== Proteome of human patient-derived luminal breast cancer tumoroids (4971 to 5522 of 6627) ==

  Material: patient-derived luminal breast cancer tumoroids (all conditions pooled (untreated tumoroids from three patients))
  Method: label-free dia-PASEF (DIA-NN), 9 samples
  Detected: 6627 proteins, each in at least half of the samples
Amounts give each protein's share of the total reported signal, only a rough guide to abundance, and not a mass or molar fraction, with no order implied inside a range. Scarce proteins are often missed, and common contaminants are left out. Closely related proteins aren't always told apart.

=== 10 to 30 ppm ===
  A1CF, APOBEC1 complementation factor
  ABHD17C, Alpha/beta hydrolase domain-containing protein 17C
  ABI2, Abl interactor 2
  ABLIM1, Actin-binding LIM protein 1
  ABRACL, Costars family protein ABRACL
  ABT1, Activator of basal transcription 1
  ACBD6, Acyl-CoA-binding domain-containing protein 6
  ACOX2, Peroxisomal acyl-coenzyme A oxidase 2
  ACTMAP, Actin maturation protease
  ACTR5, Actin-related protein 5
  ACTR8, Actin-related protein 8
  ADAM15, Disintegrin and metalloproteinase domain-containing protein 15
  ADCK1, AarF domain-containing protein kinase 1
  ADI1, Acireductone dioxygenase
  ADIPOR1, Adiponectin receptor protein 1
  ADSS1, Adenylosuccinate synthetase isozyme 1
  AFG2B, ATPase family gene 2 protein homolog B
  AGO3, Protein argonaute-3
  AKAP8, A-kinase anchor protein 8
  AKR1C4, Aldo-keto reductase family 1 member C4
  ALG14, UDP-N-acetylglucosamine transferase subunit ALG14
  ALKBH5, RNA demethylase ALKBH5
  ANKH, Mineralization regulator ANKH
  ANKRD52, Serine/threonine-protein phosphatase 6 regulatory ankyrin repeat subunit C
  ANKS1A, Ankyrin repeat and SAM domain-containing protein 1A
  AOC1, Diamine oxidase [copper-containing]
  AP5M1, AP-5 complex subunit mu-1
  ARB2A, Cotranscriptional regulator ARB2A
  ARGLU1, Arginine and glutamate-rich protein 1
  ARHGAP8, Rho GTPase-activating protein 8
  ARHGEF11, Rho guanine nucleotide exchange factor 11
  ARHGEF40, Rho guanine nucleotide exchange factor 40
  ARMC9, LisH domain-containing protein ARMC9
  ARPIN, Arpin
  ARSD, Arylsulfatase D
  ASB6, Ankyrin repeat and SOCS box protein 6
  ATP11A, Phospholipid-transporting ATPase IH
  ATP11B, Phospholipid-transporting ATPase IF
  ATP11C, Phospholipid-transporting ATPase IG
  ATP6V0A2, V-type proton ATPase 116 kDa subunit a 2
  ATRX, Transcriptional regulator ATRX
  B4GALT5, Beta-1,4-galactosyltransferase 5
  B4GALT7, Beta-1,4-galactosyltransferase 7
  BACC1, BPTF-associated chromatin complex component 1
  BCAR3, Breast cancer anti-estrogen resistance protein 3
  BCAS3, BCAS3 microtubule associated cell migration factor
  BDKRB2, B2 bradykinin receptor
  BIN3, Bridging integrator 3
  BRD1, Bromodomain-containing protein 1
  BTBD2, BTB/POZ domain-containing protein 2
  C1GALT1C1, C1GALT1-specific chaperone 1
  C2orf69, Mitochondrial protein C2orf69
  CALCOCO2, Calcium-binding and coiled-coil domain-containing protein 2
  CAMKK2, Calcium/calmodulin-dependent protein kinase kinase 2
  CAP2, Adenylyl cyclase-associated protein 2
  CARHSP1, Calcium-regulated heat-stable protein 1
  CARNMT1, Carnosine N-methyltransferase
  CASP4, Caspase-4
  CASP9, Caspase-9
  CCDC137, Coiled-coil domain-containing protein 137
  CCDC186, Coiled-coil domain-containing protein 186
  CCDC59, Thyroid transcription factor 1-associated protein 26
  CCDC86, Coiled-coil domain-containing protein 86
  CCNL2, Cyclin-L2
  CCNT2, Cyclin-T2
  CD99, CD99 antigen
  CDK13, Cyclin-dependent kinase 13
  CEP170B, Centrosomal protein of 170 kDa protein B
  CEP41, Centrosomal protein of 41 kDa
  CETN2, Centrin-2
  CHCHD2, Coiled-coil-helix-coiled-coil-helix domain-containing protein 2
  CHKA, Choline kinase alpha
  CHKB, Choline/ethanolamine kinase
  CHMP4C, Charged multivesicular body protein 4c
  CHPF, Chondroitin sulfate synthase 2
  CHPF2, Chondroitin sulfate glucuronyltransferase
  CHST14, Carbohydrate sulfotransferase 14
  CHTF18, Chromosome transmission fidelity protein 18 homolog
  CLCN2, Chloride channel protein 2
  CLK2, Dual specificity protein kinase CLK2
  CLN6, Ceroid-lipofuscinosis neuronal protein 6
  CMIP, C-Maf-inducing protein
  CMSS1, Protein CMSS1
  CNOT11, CCR4-NOT transcription complex subunit 11
  COA7, Cytochrome c oxidase assembly factor 7
  COQ10B, Coenzyme Q-binding protein COQ10 homolog B, mitochondrial
  CPNE7, Copine-7
  CREB1, Cyclic AMP-responsive element-binding protein 1
  CRELD1, Protein disulfide isomerase CRELD1
  CRELD2, Protein disulfide isomerase CRELD2
  CSNK1G1, Casein kinase I isoform gamma-1
  CTH, Cystathionine gamma-lyase
  CUL7, Cullin-7
  CUSTOS, Protein CUSTOS
  CUTC, Copper homeostasis protein cutC homolog
  CWC22, Pre-mRNA-splicing factor CWC22 homolog
  CXorf38, Uncharacterized protein CXorf38
  CYP4F3, Cytochrome P450 4F3
  DAG1, Dystroglycan 1
  DAXX, Death domain-associated protein 6
  DCAF7, DDB1- and CUL4-associated factor 7
  DDX55, ATP-dependent RNA helicase DDX55
  DEGS1, Sphingolipid delta(4)-desaturase DES1
  DENND6A, Protein DENND6A
  DEPDC5, GATOR1 complex protein DEPDC5
  DGKQ, Diacylglycerol kinase theta
  DHRS13, Dehydrogenase/reductase SDR family member 13
  DHX8, ATP-dependent RNA helicase DHX8
  DIPK2A, Divergent protein kinase domain 2A
  DLG5, Disks large homolog 5
  DNAJB6, DnaJ homolog subfamily B member 6
  DNAJC17, DnaJ homolog subfamily C member 17
  DNAJC30, DnaJ homolog subfamily C member 30, mitochondrial
  DPAGT1, UDP-N-acetylglucosamine--dolichyl-phosphate N-acetylglucosaminephosphotransferase
  DPH1, 2-(3-amino-3-carboxypropyl)histidine synthase subunit 1
  DPH6, Diphthine--ammonia ligase
  DPY19L3, Protein C-mannosyl-transferase DPY19L3
  ECHDC2, Enoyl-CoA hydratase domain-containing protein 2, mitochondrial
  EDEM2, ER degradation-enhancing alpha-mannosidase-like protein 2
  EEIG1, Early estrogen-induced gene 1 protein
  EFNB2, Ephrin-B2
  EHBP1L1, EH domain-binding protein 1-like protein 1
  ELF1, ETS-related transcription factor Elf-1
  ELP4, Elongator complex protein 4
  ELP6, Elongator complex protein 6
  EMC9, ER membrane protein complex subunit 9
  ENSA, Alpha-endosulfine
  ENTPD5, Nucleoside diphosphate phosphatase ENTPD5
  ENTPD6, Ectonucleoside triphosphate diphosphohydrolase 6
  EOGT, EGF domain-specific O-linked N-acetylglucosamine transferase
  EPG5, Ectopic P granules protein 5 homolog
  EPHA1, Ephrin type-A receptor 1
  EPHB3, Ephrin type-B receptor 3
  EPHX4, Epoxide hydrolase 4
  ERBB3, Receptor tyrosine-protein kinase erbB-3
  ERCC3, General transcription and DNA repair factor IIH helicase/translocase subunit XPB
  ERICH1, Glutamate-rich protein 1
  ESRRA, Steroid hormone receptor ERR1
  ETNK1, Ethanolamine kinase 1
  EXOG, Nuclease EXOG, mitochondrial
  EXOSC1, Exosome complex component CSL4
  EXTL3, Exostosin-like 3
  FAM185A, Protein FAM185A
  FAM210A, Protein FAM210A
  FAM3A, Protein FAM3A
  FAM83F, Protein FAM83F
  FAM83G, Protein FAM83G
  FANCI, Fanconi anemia group I protein
  FAR1, Fatty acyl-CoA reductase 1
  FARS2, Phenylalanine--tRNA ligase, mitochondrial
  FBXL20, F-box/LRR-repeat protein 20
  FBXO3, F-box only protein 3
  FBXO30, F-box only protein 30
  FBXO44, F-box only protein 44
  FFAR4, Free fatty acid receptor 4
  FGD4, FYVE, RhoGEF and PH domain-containing protein 4
  FGGY, FGGY carbohydrate kinase domain-containing protein
  FMC1, Protein FMC1 homolog
  FOXO3, Forkhead box protein O3
  FOXP1, Forkhead box protein P1
  FPGS, Folylpolyglutamate synthase, mitochondrial
  FUNDC1, FUN14 domain-containing protein 1
  FZD6, Frizzled-6
  GABARAPL2, Gamma-aminobutyric acid receptor-associated protein-like 2
  GALNT11, Polypeptide N-acetylgalactosaminyltransferase 11
  GATAD2A, Transcriptional repressor p66-alpha
  GATAD2B, Transcriptional repressor p66-beta
  GATD1, Glutamine amidotransferase-like class 1 domain-containing protein 1
  GID8, Glucose-induced degradation protein 8 homolog
  GIGYF1, GRB10-interacting GYF protein 1
  GIT2, ARF GTPase-activating protein GIT2
  GK5, Glycerol kinase 5
  GLRX5, Glutaredoxin-related protein 5, mitochondrial
  GNA14, Guanine nucleotide-binding protein subunit alpha-14
  GNG4, Guanine nucleotide-binding protein G(I)/G(S)/G(O) subunit gamma-4
  GPALPP1, GPALPP motifs-containing protein 1
  GPC4, Glypican-4
  GPR107, Protein GPR107
  GRAMD4, GRAM domain-containing protein 4
  GRSF1, G-rich sequence factor 1
  GSTCD, Glutathione S-transferase C-terminal domain-containing protein
  HAUS6, HAUS augmin-like complex subunit 6
  HECA, Headcase protein homolog
  HECTD4, Probable E3 ubiquitin-protein ligase HECTD4
  HELZ, Probable helicase with zinc finger domain
  HELZ2, 3'-5' exoribonuclease HELZ2
  HERPUD1, Homocysteine-responsive endoplasmic reticulum-resident ubiquitin-like domain member 1 protein
  HFE, Hereditary hemochromatosis protein
  HGSNAT, Heparan-alpha-glucosaminide N-acetyltransferase
  HLCS, Biotin--protein ligase
  HYI, Putative hydroxypyruvate isomerase
  IFIH1, Interferon-induced helicase C domain-containing protein 1
  IFRD2, Interferon-related developmental regulator 2
  IFT140, Intraflagellar transport protein 140 homolog
  IFT80, Intraflagellar transport protein 80 homolog
  IGF1R, Insulin-like growth factor 1 receptor
  IHH, Indian hedgehog protein
  IMPA2, Inositol monophosphatase 2
  INO80, Chromatin-remodeling ATPase INO80
  INSR, Insulin receptor
  INTS15, Integrator complex subunit 15
  IPO13, Importin-13
  IQGAP3, Ras GTPase-activating-like protein IQGAP3
  IQSEC1, IQ motif and SEC7 domain-containing protein 1
  IQSEC2, IQ motif and SEC7 domain-containing protein 2
  IRAK4, Interleukin-1 receptor-associated kinase 4
  IRF2BP1, Interferon regulatory factor 2-binding protein 1
  IRS2, Insulin receptor substrate 2
  ITPRIP, Inositol 1,4,5-trisphosphate receptor-interacting protein
  IYD, Iodotyrosine deiodinase 1
  KATNA1, Katanin p60 ATPase-containing subunit A1
  KBTBD6, Kelch repeat and BTB domain-containing protein 6
  KCNK5, Potassium channel subfamily K member 5
  KCNQ1, Potassium voltage-gated channel subfamily KQT member 1
  KCT2, Keratinocyte-associated transmembrane protein 2
  KDELR3, ER lumen protein-retaining receptor 3
  KDF1, Keratinocyte differentiation factor 1
  KDM1B, Lysine-specific histone demethylase 2
  KDM5C, Lysine-specific demethylase 5C
  KLHL22, Kelch-like protein 22
  KLK10, Kallikrein-10
  KMT2A, Histone-lysine N-methyltransferase 2A
  KMT2D, Histone-lysine N-methyltransferase 2D
  KNTC1, Kinetochore-associated protein 1
  KPTN, KICSTOR complex protein kaptin
  LAMC2, Laminin subunit gamma-2
  LAMTOR5, Ragulator complex protein LAMTOR5
  LAPTM4B, Lysosomal-associated transmembrane protein 4B
  LARP4, La-related protein 4
  LARP4B, La-related protein 4B
  LCMT2, tRNA wybutosine-synthesizing protein 4
  LDB1, LIM domain-binding protein 1
  LDLRAP1, Low density lipoprotein receptor adapter protein 1
  LENG9, Leukocyte receptor cluster member 9
  LFNG, Beta-1,3-N-acetylglucosaminyltransferase lunatic fringe
  LGALS9, Galectin-9
  LIG4, DNA ligase 4
  LLGL1, Lethal(2) giant larvae protein homolog 1
  LPIN3, Phosphatidate phosphatase LPIN3
  LRCH3, DISP complex protein LRCH3
  LRIG1, Leucine-rich repeats and immunoglobulin-like domains protein 1
  LRP10, Low-density lipoprotein receptor-related protein 10
  LRRC31, Leucine-rich repeat-containing protein 31
  LRRC75A, Leucine-rich repeat-containing protein 75A
  LSM14A, Protein LSM14 homolog A
  LSM14B, Protein LSM14 homolog B
  LTBP1, Latent-transforming growth factor beta-binding protein 1
  LZIC, Protein LZIC
  MAEA, E3 ubiquitin-protein transferase MAEA
  MAGI1, Membrane-associated guanylate kinase, WW and PDZ domain-containing protein 1
  MALSU1, Mitochondrial assembly of ribosomal large subunit protein 1
  MALT1, Mucosa-associated lymphoid tissue lymphoma translocation protein 1
  MARCHF6, E3 ubiquitin-protein ligase MARCHF6
  MARK3, MAP/microtubule affinity-regulating kinase 3
  MBD1, Methyl-CpG-binding domain protein 1
  MBOAT2, Membrane-bound glycerophospholipid O-acyltransferase 2
  MCF2L, Guanine nucleotide exchange factor DBS
  MCFD2, Multiple coagulation factor deficiency protein 2
  MEA1, Male-enhanced antigen 1
  MED1, Mediator of RNA polymerase II transcription subunit 1
  MED12, Mediator of RNA polymerase II transcription subunit 12
  MED17, Mediator of RNA polymerase II transcription subunit 17
  MED18, Mediator of RNA polymerase II transcription subunit 18
  MED4, Mediator of RNA polymerase II transcription subunit 4
  METTL14, N(6)-adenosine-methyltransferase non-catalytic subunit METTL14
  METTL16, RNA N(6)-adenosine-methyltransferase METTL16
  METTL2B, tRNA N(3)-cytidine methyltransferase METTL2B
  MFSD8, Major facilitator superfamily domain-containing protein 8
  MICAL3, [F-actin]-monooxygenase MICAL3
  MICALL2, MICAL-like protein 2
  MID1, E3 ubiquitin-protein ligase Midline-1
  MIEF1, Mitochondrial ribosome and complex I assembly factor AltMIEF1
  MKRN2, E3 ubiquitin-protein ligase makorin-2
  MLF2, Myeloid leukemia factor 2
  MRM2, rRNA methyltransferase 2, mitochondrial
  MRPL30, Large ribosomal subunit protein uL30m
  MRPL33, Large ribosomal subunit protein bL33m
  MRPS18A, Large ribosomal subunit protein mL66
  MRPS25, Small ribosomal subunit protein mS25
  MRS2, Magnesium transporter MRS2 homolog, mitochondrial
  MTCL2, Microtubule cross-linking factor 2
  MTERF3, Transcription termination factor 3, mitochondrial
  MTG2, Mitochondrial ribosome-associated GTPase 2
  MTIF3, Translation initiation factor IF-3, mitochondrial
  MTMR14, Phosphatidylinositol-3,5-bisphosphate 3-phosphatase MTMR14
  MTMR6, Phosphatidylinositol-3,5-bisphosphate 3-phosphatase MTMR6
  MTRF1L, Peptide chain release factor 1-like, mitochondrial
  MZT2B, Mitotic-spindle organizing protein 2B
  NAPB, Beta-soluble NSF attachment protein
  NAPEPLD, N-acyl-phosphatidylethanolamine-hydrolyzing phospholipase D
  NAPG, Gamma-soluble NSF attachment protein
  NAV1, Neuron navigator 1
  NBEAL1, Neurobeachin-like protein 1
  NCAPD3, Condensin-2 complex subunit D3
  NCOA2, Nuclear receptor coactivator 2
  NDFIP2, NEDD4 family-interacting protein 2
  NDUFAF3, NADH dehydrogenase [ubiquinone] 1 alpha subcomplex assembly factor 3
  NEO1, Neogenin
  NES, Nestin
  NFYB, Nuclear transcription factor Y subunit beta
  NIPSNAP3A, Protein NipSnap homolog 3A
  NKRF, NF-kappa-B-repressing factor
  NME7, Nucleoside diphosphate kinase homolog 7
  NMRK1, Nicotinamide riboside kinase 1
  NMT2, Glycylpeptide N-tetradecanoyltransferase 2
  NOL4L, Nucleolar protein 4-like
  NOP10, H/ACA ribonucleoprotein complex subunit 3
  NOTCH2, Neurogenic locus notch homolog protein 2
  NOX1, NADPH oxidase 1
  NOXO1, NADPH oxidase organizer 1
  NPRL3, GATOR1 complex protein NPRL3
  NR2F2, COUP transcription factor 2
  NRBP2, Nuclear receptor-binding protein 2
  NUBP1, Cytosolic Fe-S cluster assembly factor NUBP1
  NUDCD2, NudC domain-containing protein 2
  NUP43, Nucleoporin Nup43
  NXT2, NTF2-related export protein 2
  OGFOD1, Prolyl 3-hydroxylase OGFOD1
  OSBPL2, Oxysterol-binding protein-related protein 2
  OTUD7B, OTU domain-containing protein 7B
  OTULIN, Ubiquitin thioesterase otulin
  P4HTM, Transmembrane prolyl 4-hydroxylase
  PAM, Peptidyl-glycine alpha-amidating monooxygenase
  PAPOLG, Poly(A) polymerase gamma
  PARD6B, Partitioning defective 6 homolog beta
  PARG, Poly(ADP-ribose) glycohydrolase
  PBK, Lymphokine-activated killer T-cell-originated protein kinase
  PDP2, [Pyruvate dehydrogenase [acetyl-transferring]]-phosphatase 2, mitochondrial
  PDRG1, p53 and DNA damage-regulated protein 1
  PEDS1, Plasmanylethanolamine desaturase 1
  PEX19, Peroxisomal biogenesis factor 19
  PGGHG, Protein-glucosylgalactosylhydroxylysine glucosidase
  PHETA1, Sesquipedalian-1
  PHF6, PHD finger protein 6
  PHIP, PH-interacting protein
  PHKA1, Phosphorylase b kinase regulatory subunit alpha, skeletal muscle isoform
  PHYH, Phytanoyl-CoA dioxygenase, peroxisomal
  PHYHIPL, Phytanoyl-CoA hydroxylase-interacting protein-like
  PI4KB, Phosphatidylinositol 4-kinase beta
  PIK3C3, Phosphatidylinositol 3-kinase catalytic subunit type 3
  PIK3CA, Phosphatidylinositol 4,5-bisphosphate 3-kinase catalytic subunit alpha isoform
  PIP4K2B, Phosphatidylinositol 5-phosphate 4-kinase type-2 beta
  PLCB4, 1-phosphatidylinositol 4,5-bisphosphate phosphodiesterase beta-4
  PLD1, Phospholipase D1
  PLEKHA7, Pleckstrin homology domain-containing family A member 7
  PLEKHA8, Pleckstrin homology domain-containing family A member 8
  PLOD2, Procollagen-lysine,2-oxoglutarate 5-dioxygenase 2
  PLPP6, Polyisoprenoid diphosphate/phosphate phosphohydrolase PLPP6
  PLXNA2, Plexin-A2
  POLA2, DNA polymerase alpha subunit B
  POLR2D, DNA-directed RNA polymerase II subunit RPB4
  POLR3D, DNA-directed RNA polymerase III subunit RPC4
  POLR3E, DNA-directed RNA polymerase III subunit RPC5
  POLR3F, DNA-directed RNA polymerase III subunit RPC6
  POM121C, Nuclear envelope pore membrane protein POM 121C
  POMT1, Protein O-mannosyl-transferase 1
  PPFIBP1, Liprin-beta-1
  PPHLN1, Periphilin-1
  PPIL3, Peptidyl-prolyl cis-trans isomerase-like 3
  PPP1R2, Protein phosphatase inhibitor 2
  PPP2R2D, Serine/threonine-protein phosphatase 2A 55 kDa regulatory subunit B delta isoform
  PPP3R1, Calcineurin subunit B type 1
  PRAG1, Inactive tyrosine-protein kinase PRAG1
  PRKCZ, Protein kinase C zeta type
  PRUNE2, Protein prune homolog 2
  PTPN2, Tyrosine-protein phosphatase non-receptor type 2
  PTPRJ, Receptor-type tyrosine-protein phosphatase eta
  PUS3, tRNA pseudouridine(38/39) synthase
  PWP1, Periodic tryptophan protein 1 homolog
  PXK, PX domain-containing protein kinase-like protein
  Q6ZSR9, Uncharacterized protein FLJ45252
  QRICH1, Transcriptional regulator QRICH1
  RAB23, Ras-related protein Rab-23
  RAB43, Ras-related protein Rab-43
  RAC3, Ras-related C3 botulinum toxin substrate 3
  RAF1, RAF proto-oncogene serine/threonine-protein kinase
  RAI14, Ankycorbin
  RANBP6, Ran-binding protein 6
  RASEF, Ras and EF-hand domain-containing protein
  RBFOX2, RNA binding protein fox-1 homolog 2
  RBKS, Ribokinase
  RBPJ, Recombining binding protein suppressor of hairless
  RBX1, E3 ubiquitin-protein ligase RBX1
  RCOR1, REST corepressor 1
  REEP4, Receptor expression-enhancing protein 4
  REPS2, RalBP1-associated Eps domain-containing protein 2
  RFX1, MHC class II regulatory factor RFX1
  RHOB, Rho-related GTP-binding protein RhoB
  RHOF, Rho-related GTP-binding protein RhoF
  RHPN2, Rhophilin-2
  RMND5A, E3 ubiquitin-protein transferase RMND5A
  RNASET2, Ribonuclease T2
  RNF121, E3 ubiquitin ligase RNF121
  RNF185, E3 ubiquitin-protein ligase RNF185
  RNGTT, mRNA-capping enzyme
  RNPEPL1, Aminopeptidase RNPEPL1
  RPS6KA5, Ribosomal protein S6 kinase alpha-5
  RPUSD2, Pseudouridylate synthase RPUSD2
  RUFY3, Protein RUFY3
  RUNDC1, RUN domain-containing protein 1
  S100A4, Protein S100-A4
  SAMD4B, Protein Smaug homolog 2
  SARAF, Store-operated calcium entry-associated regulatory factor
  SARG, Specifically androgen-regulated gene protein
  SBF2, Myotubularin-related protein 13
  SCAI, Protein SCAI
  SDF2L1, Stromal cell-derived factor 2-like protein 1
  SEL1L3, Protein sel-1 homolog 3
  SELENOH, Selenoprotein H
  SENP8, Sentrin-specific protease 8
  SEPSECS, O-phosphoseryl-tRNA(Sec) selenium transferase
  SEZ6L2, Seizure 6-like protein 2
  SGK3, Serine/threonine-protein kinase Sgk3
  SHARPIN, Sharpin
  SIGIRR, Single Ig IL-1-related receptor
  SIRT7, NAD-dependent protein deacetylase sirtuin-7
  SLC11A2, Natural resistance-associated macrophage protein 2
  SLC17A5, Sialin
  SLC25A51, Mitochondrial nicotinamide adenine dinucleotide transporter SLC25A51
  SLC35F5, Solute carrier family 35 member F5
  SLC43A1, Large neutral amino acids transporter small subunit 3
  SLC4A1AP, Kanadaptin
  SLC66A3, Solute carrier family 66 member 3
  SLX9, Ribosome biogenesis protein SLX9 homolog
  SMARCAD1, SWI/SNF-related matrix-associated actin-dependent regulator of chromatin subfamily A containing DEAD/H box 1
  SMARCAL1, SWI/SNF-related matrix-associated actin-dependent regulator of chromatin subfamily A-like protein 1
  SMARCD1, SWI/SNF-related matrix-associated actin-dependent regulator of chromatin subfamily D member 1
  SMG5, Nonsense-mediated mRNA decay factor SMG5
  SMG7, Nonsense-mediated mRNA decay factor SMG7
  SMPDL3A, Cyclic GMP-AMP phosphodiesterase SMPDL3A
  SMTN, Smoothelin
  SNAP47, Synaptosomal-associated protein 47
  SNRNP27, U4/U6.U5 small nuclear ribonucleoprotein 27 kDa protein
  SNTB1, Beta-1-syntrophin
  SNX18, Sorting nexin-18
  SNX24, Sorting nexin-24
  SNX30, Sorting nexin-30
  SOS1, Son of sevenless homolog 1
  SPAG1, Sperm-associated antigen 1
  SPATS2L, SPATS2-like protein
  SPECC1, Cytospin-B
  SPECC1L, Cytospin-A
  SPEN, Msx2-interacting protein
  SPG11, Spatacsin
  SPG21, Maspardin
  SPIN1, Spindlin-1
  SRCAP, Helicase SRCAP
  SRGAP1, SLIT-ROBO Rho GTPase-activating protein 1
  STAT5A, Signal transducer and activator of transcription 5A
  STBD1, Starch-binding domain-containing protein 1
  STEAP2, Metalloreductase STEAP2
  STK16, Serine/threonine-protein kinase 16
  STK32C, Serine/threonine-protein kinase 32C
  STK38L, Serine/threonine-protein kinase 38-like
  STX17, Syntaxin-17
  SUDS3, Sin3 histone deacetylase corepressor complex component SDS3
  SYNJ2, Synaptojanin-2
  SYT7, Synaptotagmin-7
  TACC1, Transforming acidic coiled-coil-containing protein 1
  TAF1, Transcription initiation factor TFIID subunit 1
  TAF9, Transcription initiation factor TFIID subunit 9
  TARBP1, tRNA (guanosine(18)-2'-O)-methyltransferase TARBP1
  TASOR, Protein TASOR
  TBC1D1, TBC1 domain family member 1
  TBC1D13, TBC1 domain family member 13
  TBC1D7, TBC1 domain family member 7
  TCF25, Ribosome quality control complex subunit TCF25
  TERF2IP, Telomeric repeat-binding factor 2-interacting protein 1
  TGS1, Trimethylguanosine synthase
  THNSL2, Threonine synthase-like 2
  TMCO3, Transmembrane and coiled-coil domain-containing protein 3
  TMEM127, Transmembrane protein 127
  TMEM128, Transmembrane protein 128
  TMEM141, Transmembrane protein 141
  TMEM161B, Transmembrane protein 161B
  TMEM184A, Transmembrane protein 184A
  TMEM201, Transmembrane protein 201
  TMEM209, Transmembrane protein 209
  TMEM222, Transmembrane protein 222
  TMEM267, Transmembrane protein 267
  TMEM54, Transmembrane protein 54
  TMEM63B, Mechanosensitive cation channel TMEM63B
  TMEM94, Transmembrane protein 94
  TNFAIP8, Tumor necrosis factor alpha-induced protein 8
  TNFRSF10A, Tumor necrosis factor receptor superfamily member 10A
  TOP3B, DNA topoisomerase 3-beta-1
  TOR1A, Torsin-1A
  TPD52L1, Tumor protein D53
  TPRN, Taperin
  TRAF5, TNF receptor-associated factor 5
  TRAFD1, TRAF-type zinc finger domain-containing protein 1
  TRAPPC2/TRAPPC2B, Trafficking protein particle complex subunit 2
  TRIM3, Tripartite motif-containing protein 3
  TRIM32, E3 ubiquitin-protein ligase TRIM32
  TRIO, Triple functional domain protein
  TRMT2A, tRNA (uracil-5-)-methyltransferase homolog A
  TRMU, Mitochondrial tRNA-specific 2-thiouridylase 1
  TRUB1, Pseudouridylate synthase TRUB1
  TRUB2, Pseudouridylate synthase TRUB2, mitochondrial
  TSC22D2, TSC22 domain family protein 2
  TSEN15, tRNA-splicing endonuclease subunit Sen15
  TSPYL1, Testis-specific Y-encoded-like protein 1
  TTC12, Tetratricopeptide repeat protein 12
  TTC13, Tetratricopeptide repeat protein 13
  TTC17, Tetratricopeptide repeat protein 17
  TTC22, Tetratricopeptide repeat protein 22
  TTC39C, Tetratricopeptide repeat protein 39C
  TTC5, Tetratricopeptide repeat protein 5
  TTC7A, Tetratricopeptide repeat protein 7A
  TTF2, Transcription termination factor 2
  TTL, Tubulin--tyrosine ligase
  TUBB2B, Tubulin beta-2B chain
  TUBGCP6, Gamma-tubulin complex component 6
  TXLNG, Gamma-taxilin
  TXN2, Thioredoxin, mitochondrial
  TYW1, S-adenosyl-L-methionine-dependent tRNA 4-demethylwyosine synthase TYW1
  UBE2E3, Ubiquitin-conjugating enzyme E2 E3
  UBN2, Ubinuclein-2
  UCK2, Uridine-cytidine kinase 2
  UQCC2, Ubiquinol-cytochrome c reductase complex assembly factor 2
  URGCP, Up-regulator of cell proliferation
  USP16, Ubiquitin carboxyl-terminal hydrolase 16
  USP36, Ubiquitin carboxyl-terminal hydrolase 36
  USP46, Ubiquitin carboxyl-terminal hydrolase 46
  USP54, Ubiquitin carboxyl-terminal hydrolase 54
  VRK3, Serine/threonine-protein kinase VRK3
  WASHC3, WASH complex subunit 3
  WDR20, WD repeat-containing protein 20
  WDR35, WD repeat-containing protein 35
  WDR81, WD repeat-containing protein 81
  WRN, Bifunctional 3'-5' exonuclease/ATP-dependent helicase WRN
  XIAP, E3 ubiquitin-protein ligase XIAP
  YDJC, Carbohydrate deacetylase
  YTHDF1, YTH domain-containing family protein 1
  ZBTB38, Zinc finger and BTB domain-containing protein 38
  ZBTB7A, Zinc finger and BTB domain-containing protein 7A
  ZBTB7B, Zinc finger and BTB domain-containing protein 7B
  ZBTB8OS, Protein archease
  ZC3H7A, Zinc finger CCCH domain-containing protein 7A
  ZCCHC8, Zinc finger CCHC domain-containing protein 8
  ZCCHC9, Zinc finger CCHC domain-containing protein 9
  ZDHHC5, Palmitoyltransferase ZDHHC5
  ZFP91, E3 ubiquitin-protein ligase ZFP91
  ZFTRAF1, Zinc finger TRAF-type-containing protein 1
  ZFYVE1, Zinc finger FYVE domain-containing protein 1
  ZFYVE16, Zinc finger FYVE domain-containing protein 16
  ZGPAT, Zinc finger CCCH-type with G patch domain-containing protein
  ZKSCAN1, Zinc finger protein with KRAB and SCAN domains 1
  ZMYM2, Zinc finger MYM-type protein 2
  ZNF22, Zinc finger protein 22
  ZNF787, Zinc finger protein 787
  ZYG11B, Protein zyg-11 homolog B